== P08106 (Heat shock 70 kDa protein), Gallus gallus ==

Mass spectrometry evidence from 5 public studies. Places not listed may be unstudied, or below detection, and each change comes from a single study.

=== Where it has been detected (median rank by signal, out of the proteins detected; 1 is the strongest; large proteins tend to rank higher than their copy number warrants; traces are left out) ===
• DF-1 cells [rank 94 of 2800 (1 study)]
• DF-1 cells (Gallus gallus with Infectious bursal disease virus) [rank 120 of 2900 (1 study)]
• bursa of Fabricius (Gallus gallus with Reticuloendotheliosis virus) [rank 290 of 5600 (1 study)]
• blood plasma [rank 440 of 660 (1 study)]

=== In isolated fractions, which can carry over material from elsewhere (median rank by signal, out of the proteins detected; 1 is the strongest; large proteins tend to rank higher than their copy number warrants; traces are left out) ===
• pectoralis major muscle, sarcoplasmic reticulum [rank 95 of 1700 (1 study)]

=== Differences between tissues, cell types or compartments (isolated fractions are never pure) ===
• Gallus gallus embryo cells | migrasomes (collagen) vs cell body | 1.9x lower (n=3)
• Gallus gallus embryo cells | migrasomes (trypsin) vs cell body | 2.2x lower (n=2)